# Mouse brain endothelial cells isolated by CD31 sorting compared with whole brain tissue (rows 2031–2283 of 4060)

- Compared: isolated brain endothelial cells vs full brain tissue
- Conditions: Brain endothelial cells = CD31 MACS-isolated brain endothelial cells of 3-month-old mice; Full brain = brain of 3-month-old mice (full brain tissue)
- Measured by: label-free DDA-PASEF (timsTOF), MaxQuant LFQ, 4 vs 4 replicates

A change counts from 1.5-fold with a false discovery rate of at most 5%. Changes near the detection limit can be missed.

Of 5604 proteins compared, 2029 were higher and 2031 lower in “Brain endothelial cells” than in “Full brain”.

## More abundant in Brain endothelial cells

| Symbol | Accession | Protein | Fold change | Same direction in |
| --- | --- | --- | --- | --- |
| Bag3 | Q9JLV1 | BAG family molecular chaperone regulator 3 | 3.7-fold | 4/4 |
| Cpt2 | P52825 | Carnitine O-palmitoyltransferase 2, mitochondrial | 3.7-fold | 4/4 |
| Diablo | Q9JIQ3 | Diablo IAP-binding mitochondrial protein | 3.7-fold | 4/4 |
| Ebp | P70245 | 3-beta-hydroxysteroid-Delta(8),Delta(7)-isomerase | 3.7-fold | 4/4 |
| Hnrnpf | Q9Z2X1 | Heterogeneous nuclear ribonucleoprotein F | 3.7-fold | 4/4 |
| Arhgef1 | Q61210 | Rho guanine nucleotide exchange factor 1 | 3.7-fold | 4/4 |
| Qsox2 | Q3TMX7 | Sulfhydryl oxidase 2 | 3.7-fold | 4/4 |
| Acad11 | Q80XL6 | Acyl-CoA dehydrogenase family member 11 | 3.7-fold | 2/2 |
| Galnt2 | Q6PB93 | Polypeptide N-acetylgalactosaminyltransferase 2 | 3.6-fold | 4/4 |
| Atox1 | O08997 | Copper transport protein ATOX1 | 3.6-fold | 4/4 |
| Eml3 | Q8VC03 | Echinoderm microtubule-associated protein-like 3 | 3.6-fold | 4/4 |
| Sart1 | Q9Z315 | U4/U6.U5 tri-snRNP-associated protein 1 | 3.6-fold | 4/4 |
| Anp32b | Q9EST5 | Acidic leucine-rich nuclear phosphoprotein 32 family member B | 3.6-fold | 4/4 |
| Soat1 | Q61263 | Sterol O-acyltransferase 1 | 3.6-fold | 4/4 |
| Itpr2 | Q9Z329 | Inositol 1,4,5-trisphosphate-gated calcium channel ITPR2 | 3.6-fold | 4/4 |
| Dnmt1 | P13864 | DNA (cytosine-5)-methyltransferase 1 | 3.6-fold | 4/4 |
| Uggt1 | Q6P5E4 | UDP-glucose:glycoprotein glucosyltransferase 1 | 3.6-fold | 4/4 |
| Fryl | F8VQ05 | FRY like transcription coactivator | 3.6-fold | 4/4 |
| Cutc | Q9D8X1 | Copper homeostasis protein cutC homolog | 3.6-fold | 4/4 |
| Hsp90b1 | P08113 | Endoplasmin | 3.6-fold | 4/4 |
| Slc16a1 | P53986 | Monocarboxylate transporter 1 | 3.6-fold | 4/4 |
| Stat1 | P42225 | Signal transducer and activator of transcription 1 | 3.6-fold | 4/4 |
| Ctsa | P16675 | Lysosomal protective protein | 3.6-fold | 4/4 |
| Cpsf4 | Q8BQZ5 | Cleavage and polyadenylation specificity factor subunit 4 | 3.6-fold | 4/4 |
| Acadl | P51174 | Long-chain specific acyl-CoA dehydrogenase, mitochondrial | 3.6-fold | 4/4 |
| Man2a2 | Q8BRK9 | Alpha-mannosidase 2x | 3.6-fold | 4/4 |
| Lcp1 | Q61233 | Plastin-2 | 3.6-fold | 4/4 |
| Anpep | P97449 | Aminopeptidase N | 3.6-fold | 4/4 |
| Gatad2a | Q8CHY6 | Transcriptional repressor p66 alpha | 3.6-fold | 4/4 |
| Eps8l2 | Q99K30 | Epidermal growth factor receptor kinase substrate 8-like protein 2 | 3.6-fold | 4/4 |
| Hmgb1 | P63158 | High mobility group protein B1 | 3.6-fold | 4/4 |
| Lrrc8c | Q8R502 | Volume-regulated anion channel subunit LRRC8C | 3.6-fold | 4/4 |
| Banf1 | O54962 | Barrier-to-autointegration factor | 3.6-fold | 4/4 |
| Scrib | Q80U72 | Protein scribble homolog | 3.6-fold | 4/4 |
| Tm9sf4 | Q8BH24 | Transmembrane 9 superfamily member 4 | 3.6-fold | 4/4 |
| Hk2 | O08528 | Hexokinase-2 | 3.6-fold | 4/4 |
| Rap1b | Q99JI6 | Ras-related protein Rap-1b | 3.6-fold | 4/4 |
| Cd177 | Q8R2S8 | CD177 antigen | 3.6-fold | 3/3 |
| Nup210 | Q9QY81 | Nuclear pore membrane glycoprotein 210 | 3.6-fold | 4/4 |
| Calu | O35887 | Calumenin | 3.6-fold | 4/4 |
| Hacl1 | Q9QXE0 | 2-hydroxyacyl-CoA lyase 1 | 3.6-fold | 4/4 |
| Fadd | Q61160 | FAS-associated death domain protein | 3.5-fold | 4/4 |
| Nup62 | Q63850 | Nuclear pore glycoprotein p62 | 3.5-fold | 4/4 |
| Gtf3c4 | Q8BMQ2 | General transcription factor 3C polypeptide 4 | 3.5-fold | 4/4 |
| Ift122 | Q6NWV3 | Intraflagellar transport protein 122 homolog | 3.5-fold | 4/4 |
| Prkcsh | O08795 | Glucosidase 2 subunit beta | 3.5-fold | 4/4 |
| Pdcl3 | Q8BVF2 | Phosducin-like protein 3 | 3.5-fold | 4/4 |
| Glyr1 | Q922P9 | Cytokine-like nuclear factor N-PAC | 3.5-fold | 4/4 |
| Git2 | Q9JLQ2 | ARF GTPase-activating protein GIT2 | 3.5-fold | 4/4 |
| Adam10 | O35598 | Disintegrin and metalloproteinase domain-containing protein 10 | 3.5-fold | 4/4 |
| Rpn1 | Q91YQ5 | Dolichyl-diphosphooligosaccharide--protein glycosyltransferase subunit 1 | 3.5-fold | 4/4 |
| Nup133 | Q8R0G9 | Nuclear pore complex protein Nup133 | 3.5-fold | 4/4 |
| Parp1 | P11103 | Poly [ADP-ribose] polymerase 1 | 3.5-fold | 4/4 |
| Nxn | P97346 | Nucleoredoxin | 3.5-fold | 4/4 |
| Afdn | Q9QZQ1 | Afadin | 3.5-fold | 4/4 |
| Supt6h | Q62383 | Transcription elongation factor SPT6 | 3.5-fold | 4/4 |
| Sf3b2 | Q3UJB0 | Splicing factor 3B subunit 2 | 3.5-fold | 4/4 |
| Dis3 | Q9CSH3 | Exosome complex exonuclease RRP44 | 3.5-fold | 4/4 |
| Rnf114 | Q9ET26 | E3 ubiquitin-protein ligase RNF114 | 3.5-fold | 4/4 |
| Ttc38 | A3KMP2 | Tetratricopeptide repeat protein 38 | 3.5-fold | 4/4 |
| Snrpd2 | P62317 | Small nuclear ribonucleoprotein Sm D2 | 3.5-fold | 4/4 |
| Itgb5 | O70309 | Integrin beta-5 | 3.5-fold | 4/4 |
| Camp | P51437 | Cathelicidin antimicrobial peptide | 3.5-fold | 4/4 |
| Otud4 | B2RRE7 | OTU domain-containing protein 4 | 3.5-fold | 4/4 |
| Snw1 | Q9CSN1 | SNW domain-containing protein 1 | 3.5-fold | 4/4 |
| Bcap31 | Q61335 | B-cell receptor-associated protein 31 | 3.4-fold | 4/4 |
| Rbp1 | Q00915 | Retinol-binding protein 1 | 3.4-fold | 4/4 |
| Pdia3 | P27773 | Protein disulfide-isomerase A3 | 3.4-fold | 4/4 |
| Prpf6 | Q91YR7 | Pre-mRNA-processing factor 6 | 3.4-fold | 4/4 |
| Gstk1 | Q9DCM2 | Glutathione S-transferase kappa 1 | 3.4-fold | 4/4 |
| Ep400 | Q8CHI8 | E1A-binding protein p400 | 3.4-fold | 4/4 |
| Zc3h4 | Q6ZPZ3 | Zinc finger CCCH domain-containing protein 4 | 3.4-fold | 4/4 |
| Nenf | Q9CQ45 | Neudesin | 3.4-fold | 4/4 |
| Ddost | O54734 | Dolichyl-diphosphooligosaccharide--protein glycosyltransferase 48 kDa subunit | 3.4-fold | 4/4 |
| Nelfe | P19426 | Negative elongation factor E | 3.4-fold | 4/4 |
| Tm9sf2 | P58021 | Transmembrane 9 superfamily member 2 | 3.4-fold | 4/4 |
| Cat | P24270 | Catalase | 3.4-fold | 4/4 |
| Lsm3 | P62311 | U6 snRNA-associated Sm-like protein LSm3 | 3.4-fold | 4/4 |
| Selenof | Q9ERR7 | Selenoprotein F | 3.4-fold | 4/4 |
| Hadh | Q61425 | Hydroxyacyl-coenzyme A dehydrogenase, mitochondrial | 3.4-fold | 4/4 |
| Pnpla6 | Q3TRM4 | Patatin-like phospholipase domain-containing protein 6 | 3.4-fold | 4/4 |
| Fam234a | Q8C0Z1 | Protein FAM234A | 3.4-fold | 4/4 |
| Lrba | Q9ESE1 | Lipopolysaccharide-responsive and beige-like anchor protein | 3.4-fold | 4/4 |
| Rpl34 | Q9D1R9 | Large ribosomal subunit protein eL34 | 3.4-fold | 4/4 |
| Ptdss1 | Q99LH2 | Phosphatidylserine synthase 1 | 3.4-fold | 4/4 |
| Mtrex | Q9CZU3 | Exosome RNA helicase MTR4 | 3.4-fold | 4/4 |
| Amot | Q8VHG2 | Angiomotin | 3.4-fold | 4/4 |
| Maob | Q8BW75 | Amine oxidase [flavin-containing] B | 3.4-fold | 4/4 |
| Slc25a35 | Q5SWT3 | Solute carrier family 25 member 35 | 3.4-fold | 4/4 |
| Erh | P84089 | Enhancer of rudimentary homolog | 3.4-fold | 4/4 |
| Ccar1 | Q8CH18 | Cell division cycle and apoptosis regulator protein 1 | 3.4-fold | 4/4 |
| Yes1 | Q04736 | Tyrosine-protein kinase Yes | 3.4-fold | 4/4 |
| Ppp1r10 | Q80W00 | Serine/threonine-protein phosphatase 1 regulatory subunit 10 | 3.3-fold | 4/4 |
| Virma | A2AIV2 | Protein virilizer homolog | 3.3-fold | 4/4 |
| Pdia6 | Q922R8 | Protein disulfide-isomerase A6 | 3.3-fold | 4/4 |
| Tra2a | Q6PFR5 | Transformer-2 protein homolog alpha | 3.3-fold | 4/4 |
| Cpsf3 | Q9QXK7 | Cleavage and polyadenylation specificity factor subunit 3 | 3.3-fold | 4/4 |
| Ppfibp2 | O35711 | Liprin-beta-2 | 3.3-fold | 4/4 |
| Idh2 | P54071 | Isocitrate dehydrogenase [NADP], mitochondrial | 3.3-fold | 4/4 |
| Prpf38a | Q4FK66 | Pre-mRNA-splicing factor 38A | 3.3-fold | 4/4 |
| Pcyt1a | P49586 | Choline-phosphate cytidylyltransferase A | 3.3-fold | 4/4 |
| Atrx | Q61687 | Transcriptional regulator ATRX | 3.3-fold | 4/4 |
| Stx18 | Q8VDS8 | Syntaxin-18 | 3.3-fold | 4/4 |
| Ssr4 | Q62186 | Translocon-associated protein subunit delta | 3.3-fold | 4/4 |
| Cd34 | Q64314 | Hematopoietic progenitor cell antigen CD34 | 3.3-fold | 4/4 |
| S100a13 | P97352 | Protein S100-A13 | 3.3-fold | 4/4 |
| Luc7l2 | Q7TNC4 | Putative RNA-binding protein Luc7-like 2 | 3.3-fold | 4/4 |
| Tbc1d1 | Q60949 | TBC1 domain family member 1 | 3.3-fold | 4/4 |
| Ptprb | B2RU80 | Receptor-type tyrosine-protein phosphatase beta | 3.3-fold | 4/4 |
| Tf | Q921I1 | Serotransferrin | 3.3-fold | 4/4 |
| Cyb5a | P56395 | Cytochrome b5 | 3.3-fold | 4/4 |
| Rras2 | P62071 | Ras-related protein R-Ras2 | 3.3-fold | 4/4 |
| Anxa5 | P48036 | Annexin A5 | 3.3-fold | 4/4 |
| Eif4ebp2 | P70445 | Eukaryotic translation initiation factor 4E-binding protein 2 | 3.3-fold | 4/4 |
| Sgpl1 | Q8R0X7 | Sphingosine-1-phosphate lyase 1 | 3.3-fold | 4/4 |
| Las1l | A2BE28 | Ribosomal biogenesis protein LAS1L | 3.3-fold | 4/4 |
| Tmem165 | P52875 | Putative divalent cation/proton antiporter TMEM165 | 3.3-fold | 4/4 |
| Cpne1 | Q8C166 | Copine-1 | 3.3-fold | 4/4 |
| Pofut2 | Q8VHI3 | GDP-fucose protein O-fucosyltransferase 2 | 3.3-fold | 4/4 |
| Ap3b1 | Q9Z1T1 | AP-3 complex subunit beta-1 | 3.3-fold | 4/4 |
| Trim33 | Q99PP7 | E3 ubiquitin-protein ligase TRIM33 | 3.3-fold | 4/4 |
| Sri | Q6P069 | Sorcin | 3.3-fold | 4/4 |
| Rnf121 | Q8R1Z9 | E3 ubiquitin ligase Rnf121 | 3.3-fold | 4/4 |
| Hadha | Q8BMS1 | Trifunctional enzyme subunit alpha, mitochondrial | 3.3-fold | 4/4 |
| Lrch3 | Q8BVU0 | DISP complex protein LRCH3 | 3.3-fold | 4/4 |
| Ncoa5 | Q91W39 | Nuclear receptor coactivator 5 | 3.3-fold | 4/4 |
| Calr | P14211 | Calreticulin | 3.3-fold | 4/4 |

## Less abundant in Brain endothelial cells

| Gene name | Accession | Description | Fold change | Same direction in |
| --- | --- | --- | --- | --- |
| Pgm1 | Q9D0F9 | Phosphoglucomutase-1 | 3.9-fold | 4/4 |
| RO60 | O08848 | RNA-binding protein Ro60 | 3.9-fold | 4/4 |
| Atp1b1 | P14094 | Sodium/potassium-transporting ATPase subunit beta-1 | 3.9-fold | 4/4 |
| Rps6kc1 | Q8BLK9 | Ribosomal protein S6 kinase delta-1 | 3.9-fold | 3/3 |
| Sarm1 | Q6PDS3 | NAD(+) hydrolase SARM1 | 3.9-fold | 3/3 |
| Tanc2 | A2A690 | Protein TANC2 | 3.9-fold | 3/3 |
| Phaf1 | Q922R1 | Phagosome assembly factor 1 | 3.8-fold | 4/4 |
| Vps51 | Q3UVL4 | Vacuolar protein sorting-associated protein 51 homolog | 3.8-fold | 4/4 |
| Hdac11 | Q91WA3 | Histone deacetylase 11 | 3.8-fold | 3/3 |
| Vps52 | Q8C754 | Vacuolar protein sorting-associated protein 52 homolog | 3.8-fold | 4/4 |
| Tigar | Q8BZA9 | Fructose-2,6-bisphosphatase TIGAR | 3.8-fold | 2/2 |
| Epm2aip1 | Q8VEH5 | EPM2A-interacting protein 1 | 3.8-fold | 4/4 |
| Mgrn1 | Q9D074 | E3 ubiquitin-protein ligase MGRN1 | 3.8-fold | 4/4 |
| Ogdhl | E9Q7L0 | 2-oxoglutarate dehydrogenase-like, mitochondrial | 3.8-fold | 4/4 |
| Ttc39b | Q8BYY4 | Tetratricopeptide repeat protein 39B | 3.8-fold | 2/2 |
| Hid1 | Q8R1F6 | Protein HID1 | 3.8-fold | 4/4 |
| Eri3 | Q8C460 | ERI1 exoribonuclease 3 | 3.8-fold | 4/4 |
| Sptb | P15508 | Spectrin beta chain, erythrocytic | 3.8-fold | 4/4 |
| Slc7a11 | Q9WTR6 | Cystine/glutamate transporter | 3.8-fold | 2/2 |
| Coro1a | O89053 | Coronin-1A | 3.8-fold | 4/4 |
| Celf4 | Q7TSY6 | CUGBP Elav-like family member 4 | 3.8-fold | 2/2 |
| Ahcyl1 | Q80SW1 | S-adenosylhomocysteine hydrolase-like protein 1 | 3.8-fold | 4/4 |
| Prkca | P20444 | Protein kinase C alpha type | 3.8-fold | 4/4 |
| Ldhb | P16125 | L-lactate dehydrogenase B chain | 3.8-fold | 4/4 |
| Ppp2r5b | Q6PD28 | Serine/threonine-protein phosphatase 2A 56 kDa regulatory subunit beta isoform | 3.8-fold | 4/4 |
| Grm3 | Q9QYS2 | Metabotropic glutamate receptor 3 | 3.7-fold | 4/4 |
| Mfn2 | Q80U63 | Mitofusin-2 | 3.7-fold | 4/4 |
| Slc39a12 | Q5FWH7 | Zinc transporter ZIP12 | 3.7-fold | 4/4 |
| Timm9 | Q9WV98 | Mitochondrial import inner membrane translocase subunit Tim9 | 3.7-fold | 4/4 |
| Pls1 | Q3V0K9 | Plastin-1 | 3.7-fold | 4/4 |
| Ap2a1 | P17426 | AP-2 complex subunit alpha-1 | 3.7-fold | 4/4 |
| Ttc19 | Q8CC21 | Tetratricopeptide repeat protein 19, mitochondrial | 3.7-fold | 4/4 |
| Trappc10 | Q3TLI0 | Trafficking protein particle complex subunit 10 | 3.7-fold | 4/4 |
| Fam177a1 | Q8BR63 | Protein FAM177A1 | 3.7-fold | 4/4 |
| Pafah1b2 | Q61206 | Platelet-activating factor acetylhydrolase IB subunit alpha2 | 3.7-fold | 4/4 |
| Mtco1 | P00397 | Cytochrome c oxidase subunit 1 | 3.7-fold | 4/4 |
| Pgam1 | Q9DBJ1 | Phosphoglycerate mutase 1 | 3.7-fold | 4/4 |
| Slc1a4 | O35874 | Neutral amino acid transporter A | 3.7-fold | 4/4 |
| Ptrhd1 | D3Z4S3 | Putative peptidyl-tRNA hydrolase PTRHD1 | 3.7-fold | 4/4 |
| Atg7 | Q9D906 | Ubiquitin-like modifier-activating enzyme ATG7 | 3.7-fold | 4/4 |
| Ppp2r2a | Q6P1F6 | Serine/threonine-protein phosphatase 2A 55 kDa regulatory subunit B alpha isoform | 3.7-fold | 4/4 |
| Cend1 | Q9JKC6 | Cell cycle exit and neuronal differentiation protein 1 | 3.7-fold | 2/2 |
| Scrn3 | Q3TMH2 | Secernin-3 | 3.7-fold | 4/4 |
| Strbp | Q91WM1 | Spermatid perinuclear RNA-binding protein | 3.7-fold | 4/4 |
| Myo18a | Q9JMH9 | Unconventional myosin-XVIIIa | 3.6-fold | 4/4 |
| Tpp2 | Q64514 | Tripeptidyl-peptidase 2 | 3.6-fold | 4/4 |
| Agl | F8VPN4 | Glycogen debranching enzyme | 3.6-fold | 4/4 |
| Cotl1 | Q9CQI6 | Coactosin-like protein | 3.6-fold | 4/4 |
| Psmf1 | Q8BHL8 | Proteasome inhibitor PI31 subunit | 3.6-fold | 4/4 |
| Bnip3 | O55003 | BCL2/adenovirus E1B 19 kDa protein-interacting protein 3 | 3.6-fold | 3/3 |
| Ppme1 | Q8BVQ5 | Protein phosphatase methylesterase 1 | 3.6-fold | 4/4 |
| Asap2 | Q7SIG6 | Arf-GAP with SH3 domain, ANK repeat and PH domain-containing protein 2 | 3.6-fold | 4/4 |
| Pnpo | Q91XF0 | Pyridoxine-5'-phosphate oxidase | 3.5-fold | 4/4 |
| Yrdc | Q3U5F4 | Threonylcarbamoyl-AMP synthase | 3.5-fold | 2/2 |
| Clstn1 | Q9EPL2 | Calsyntenin-1 | 3.5-fold | 4/4 |
| C2cd2l | Q80X80 | Phospholipid transfer protein C2CD2L | 3.5-fold | 4/4 |
| Pbx1 | P41778 | Pre-B-cell leukemia transcription factor 1 | 3.5-fold | 4/4 |
| Mdh1 | P14152 | Malate dehydrogenase, cytoplasmic | 3.5-fold | 4/4 |
| Lpgat1 | Q91YX5 | Acyl-CoA:lysophosphatidylglycerol acyltransferase 1 | 3.5-fold | 4/4 |
| Adcy8 | P97490 | Adenylate cyclase type 8 | 3.5-fold | 2/2 |
| Gng2 | P63213 | Guanine nucleotide-binding protein G(I)/G(S)/G(O) subunit gamma-2 | 3.5-fold | 4/4 |
| Elapor2 | Q3UZV7 | Endosome/lysosome-associated apoptosis and autophagy regulator family member 2 | 3.5-fold | 4/4 |
| Kcnc3 | Q63959 | Voltage-gated potassium channel KCNC3 | 3.5-fold | 4/4 |
| Itpr1 | P11881 | Inositol 1,4,5-trisphosphate-gated calcium channel ITPR1 | 3.5-fold | 4/4 |
| Add1 | Q9QYC0 | Alpha-adducin | 3.5-fold | 4/4 |
| Rtn4 | Q99P72 | Reticulon-4 | 3.5-fold | 4/4 |
| Baiap2 | Q8BKX1 | BAR/IMD domain-containing adapter protein 2 | 3.5-fold | 4/4 |
| Usp8 | Q80U87 | Ubiquitin carboxyl-terminal hydrolase 8 | 3.4-fold | 4/4 |
| Tbc1d10b | Q8BHL3 | TBC1 domain family member 10B | 3.4-fold | 4/4 |
| Clns1a | Q61189 | Methylosome subunit pICln | 3.4-fold | 4/4 |
| Pafah1b3 | Q61205 | Platelet-activating factor acetylhydrolase IB subunit alpha1 | 3.4-fold | 4/4 |
| Rasgrf1 | P27671 | Ras-specific guanine nucleotide-releasing factor 1 | 3.4-fold | 2/2 |
| Mpp1 | P70290 | 55 kDa erythrocyte membrane protein | 3.4-fold | 4/4 |
| Acaca | Q5SWU9 | Acetyl-CoA carboxylase 1 | 3.4-fold | 4/4 |
| Ndel1 | Q9ERR1 | Nuclear distribution protein nudE-like 1 | 3.4-fold | 3/3 |
| Lcmt1 | A0A0U1RNF2 | Leucine carboxyl methyltransferase 1 | 3.4-fold | 4/4 |
| Lnpk | Q7TQ95 | Endoplasmic reticulum junction formation protein lunapark | 3.4-fold | 4/4 |
| Rab3gap2 | Q8BMG7 | Rab3 GTPase-activating protein non-catalytic subunit | 3.4-fold | 4/4 |
| Clasp2 | Q8BRT1 | CLIP-associating protein 2 | 3.4-fold | 4/4 |
| Hdac6 | Q9Z2V5 | Protein deacetylase HDAC6 | 3.4-fold | 4/4 |
| Dnm3 | Q8BZ98 | Dynamin-3 | 3.4-fold | 4/4 |
| Mtx3 | D3YTP3 | Metaxin | 3.4-fold | 4/4 |
| Flot2 | Q60634 | Flotillin-2 | 3.4-fold | 4/4 |
| Npepps | Q11011 | Puromycin-sensitive aminopeptidase | 3.4-fold | 4/4 |
| Camsap2 | Q8C1B1 | Calmodulin-regulated spectrin-associated protein 2 | 3.4-fold | 4/4 |
| Ogt | Q8CGY8 | UDP-N-acetylglucosamine--peptide N-acetylglucosaminyltransferase 110 kDa subunit | 3.4-fold | 4/4 |
| Aars1 | Q8BGQ7 | Alanine--tRNA ligase, cytoplasmic | 3.4-fold | 4/4 |
| Ubfd1 | Q78JW9 | Ubiquitin domain-containing protein UBFD1 | 3.4-fold | 4/4 |
| Pfkfb2 | P70265 | 6-phosphofructo-2-kinase/fructose-2,6-bisphosphatase 2 | 3.4-fold | 3/3 |
| Rab33b | O35963 | Ras-related protein Rab-33B | 3.4-fold | 4/4 |
| Adss1 | P28650 | Adenylosuccinate synthetase isozyme 1 | 3.4-fold | 4/4 |
| Rida | P52760 | 2-iminobutanoate/2-iminopropanoate deaminase | 3.4-fold | 4/4 |
| Arhgap12 | Q8C0D4 | Rho GTPase-activating protein 12 | 3.4-fold | 4/4 |
| Eipr1 | Q8K0G5 | EARP and GARP complex-interacting protein 1 | 3.3-fold | 4/4 |
| Map2k4 | P47809 | Dual specificity mitogen-activated protein kinase kinase 4 | 3.3-fold | 4/4 |
| Stard10 | Q9JMD3 | START domain-containing protein 10 | 3.3-fold | 4/4 |
| Meak7 | Q8K0P3 | MTOR-associated protein MEAK7 | 3.3-fold | 2/2 |
| Cmtm5 | Q9D6G9 | CKLF-like MARVEL transmembrane domain-containing protein 5 | 3.3-fold | 4/4 |
| Sh3bgrl2 | Q8BG73 | SH3 domain-binding glutamic acid-rich-like protein 2 | 3.3-fold | 4/4 |
| Plcb1 | Q9Z1B3 | 1-phosphatidylinositol 4,5-bisphosphate phosphodiesterase beta-1 | 3.3-fold | 4/4 |
| Vps53 | Q8CCB4 | Vacuolar protein sorting-associated protein 53 homolog | 3.3-fold | 4/4 |
| Mrps34 | Q9JIK9 | Small ribosomal subunit protein mS34 | 3.3-fold | 4/4 |
| Tomm70 | Q9CZW5 | Mitochondrial import receptor subunit TOM70 | 3.3-fold | 4/4 |
| Mtnd5 | P03921 | NADH-ubiquinone oxidoreductase chain 5 | 3.3-fold | 4/4 |
| Relch | Q148V7 | RAB11-binding protein RELCH | 3.3-fold | 4/4 |
| Tubg1 | P83887 | Tubulin gamma-1 chain | 3.3-fold | 4/4 |
| Slc25a46 | Q9CQS4 | Mitochondrial outer membrane protein SLC25A46 | 3.3-fold | 4/4 |
| Hras | Q61411 | GTPase HRas | 3.3-fold | 4/4 |
| Hagh | Q99KB8 | Hydroxyacylglutathione hydrolase, mitochondrial | 3.3-fold | 4/4 |
| Ap3d1 | O54774 | AP-3 complex subunit delta-1 | 3.3-fold | 4/4 |
| Pin1 | Q9QUR7 | Peptidyl-prolyl cis-trans isomerase NIMA-interacting 1 | 3.3-fold | 4/4 |
| Uprt | B1AVZ0 | Uracil phosphoribosyltransferase homolog | 3.3-fold | 3/3 |
| Gjb6 | P70689 | Gap junction beta-6 protein | 3.2-fold | 4/4 |
| Tmem65 | Q4VAE3 | Transmembrane protein 65 | 3.2-fold | 4/4 |
| Kbtbd2 | G3X9X1 | Kelch repeat and BTB domain-containing protein 2 | 3.2-fold | 2/2 |
| Fam171a1 | A2ATK9 | Family with sequence similarity 171, member A1 | 3.2-fold | 4/4 |
| Rimoc1 | Q8BR90 | RAB7A-interacting MON1-CCZ1 complex subunit 1 | 3.2-fold | 4/4 |
| Pebp1 | P70296 | Phosphatidylethanolamine-binding protein 1 | 3.2-fold | 4/4 |
| Ppp1r1b | Q60829 | Protein phosphatase 1 regulatory subunit 1B | 3.2-fold | 4/4 |
| Tbce | Q8CIV8 | Tubulin-specific chaperone E | 3.2-fold | 3/3 |
| Ywhaz | P63101 | 14-3-3 protein zeta/delta | 3.2-fold | 4/4 |
| Prpsap2 | Q8R574 | Phosphoribosyl pyrophosphate synthase-associated protein 2 | 3.2-fold | 4/4 |
| Fah | P35505 | Fumarylacetoacetase | 3.2-fold | 4/4 |
| Vps41 | Q5KU39 | Vacuolar protein sorting-associated protein 41 homolog | 3.2-fold | 4/4 |
| Sos1 | Q62245 | Son of sevenless homolog 1 | 3.2-fold | 3/3 |
| Akr1e2 | Q9DCT1 | 1,5-anhydro-D-fructose reductase | 3.2-fold | 4/4 |